Vitis vinifera oligopeptidase A (VIT_00s0211g00060)

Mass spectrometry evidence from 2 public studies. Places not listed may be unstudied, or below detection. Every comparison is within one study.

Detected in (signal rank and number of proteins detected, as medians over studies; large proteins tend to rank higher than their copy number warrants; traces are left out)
leaf (Vitis vinifera with Grapevine red blotch virus)	rank 290 of 3000 (1 study)
leaf	rank 300 of 2900 (1 study)
young leaf	rank 280 of 2400 (1 study)
young leaf (Vitis vinifera with Grapevine red blotch virus)	rank 290 of 2400 (1 study)
leaf petiole (Vitis vinifera with Grapevine red blotch virus)	rank 590 of 4000 (1 study)
leaf petiole	rank 620 of 3900 (1 study)
berry skin	rank 490 of 1000 (1 study)
berry skin (Vitis vinifera with Vitis berlandieri with Vitis riparia)	rank 610 of 1000 (1 study)